**Haloferax volcanii citZ (Citrate synthase)**

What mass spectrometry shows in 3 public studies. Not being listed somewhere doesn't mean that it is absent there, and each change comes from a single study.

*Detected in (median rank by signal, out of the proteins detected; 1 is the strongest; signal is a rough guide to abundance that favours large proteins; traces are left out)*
* cultured cells  #330 of 2100 (2 studies, 270 to 380)

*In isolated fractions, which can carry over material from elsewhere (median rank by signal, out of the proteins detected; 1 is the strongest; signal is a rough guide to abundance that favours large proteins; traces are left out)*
* cultured cells, soluble fraction  #110 of 2200 (1 study)
* cultured cells, membranes  #310 of 2200 (1 study)